Kinetochore protein NUF2 (NUF2) in Saccharomyces cerevisiae

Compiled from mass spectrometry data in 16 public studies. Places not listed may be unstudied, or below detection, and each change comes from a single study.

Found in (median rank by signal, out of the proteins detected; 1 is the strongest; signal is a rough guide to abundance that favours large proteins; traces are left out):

  cultured cells	#2400 of 3900 (13 studies, middle half 2000 to 2700)

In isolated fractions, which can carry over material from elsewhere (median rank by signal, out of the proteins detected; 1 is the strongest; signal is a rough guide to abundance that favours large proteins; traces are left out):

  cultured cells, chromatin	#770 of 4600 (1 study)

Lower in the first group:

  2 h glycerol at 37°C vs glucose, wild type — Saccharomyces cerevisiae BY4741 cells — 1.5-fold (n=4)

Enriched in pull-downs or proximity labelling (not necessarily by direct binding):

  Sgo1-FLAG pull-down vs untagged control — anti-FLAG pull-downs of Sgo1-6His-3FLAG from benomyl-arrested Saccharomyces cerevisiae cells vs anti-FLAG pull-downs of untagged Sgo1 from benomyl-arrested Saccharomyces cerevisiae cells — 6.2-fold (n=5)